Homo sapiens LHB – Lutropin subunit beta

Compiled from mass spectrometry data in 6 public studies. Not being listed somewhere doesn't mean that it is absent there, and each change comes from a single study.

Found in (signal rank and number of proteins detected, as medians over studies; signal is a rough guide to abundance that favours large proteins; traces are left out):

  urine: rank 1200 of 2000 (3 studies, 920 to 1500)
  craniopharyngioma: rank 3500 of 5300 (1 study)

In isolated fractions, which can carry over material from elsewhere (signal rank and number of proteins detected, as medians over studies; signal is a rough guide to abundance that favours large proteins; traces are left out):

  urine, extracellular vesicles: rank 450 of 2800 (2 studies, 290 to 610)